RBP1 Retinol-binding protein 1, Bos taurus

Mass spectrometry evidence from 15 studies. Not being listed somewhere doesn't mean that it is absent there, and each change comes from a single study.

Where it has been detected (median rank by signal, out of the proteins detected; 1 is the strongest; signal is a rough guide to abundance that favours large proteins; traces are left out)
- corpus luteum: no. 64 of 1700 (1 study)
- testis: no. 140 of 4400 (1 study)
- granulosa cells: no. 450 of 4100 (1 study)
- vitreous humor: no. 240 of 1200 (1 study)
- arcuate nucleus: no. 760 of 4300 (1 study)
- liver: no. 320 of 720 (1 study)
- cumulus cells: no. 610 of 2100 (1 study)
- submandibular gland: no. 770 of 3100 (1 study)
- rumen wall: no. 330 of 560 (1 study)
- kidney: no. 1000 of 5200 (1 study)
- endometrial epithelial cells: no. 600 of 1700 (1 study)
- rumen epithelium: no. 840 of 3000 (1 study)
- anterior pituitary: no. 1200 of 3800 (1 study)

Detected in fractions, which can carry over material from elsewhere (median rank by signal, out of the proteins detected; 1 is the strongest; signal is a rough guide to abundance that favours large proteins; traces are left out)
- rod outer segments, membranes: no. 480 of 2900 (1 study)

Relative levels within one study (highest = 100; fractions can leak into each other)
- ovarian cortex decellularized extracellular matrix 100, ovarian medulla decellularized extracellular matrix 35

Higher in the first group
- small extracellular vesicles isolated by ultracentrifugation from foetal bovine serum; heat inactivation after EV depletion vs no heat inactivation: 4x (n=3)
- small extracellular vesicles isolated by ultracentrifugation from foetal bovine serum; heat inactivation after EV depletion vs heat inactivation before EV depletion: 2x (n=3)

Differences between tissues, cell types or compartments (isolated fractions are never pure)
- Bos taurus decellularized extracellular matrix; ovarian cortex vs ovarian medulla: 2.9x higher (n=10)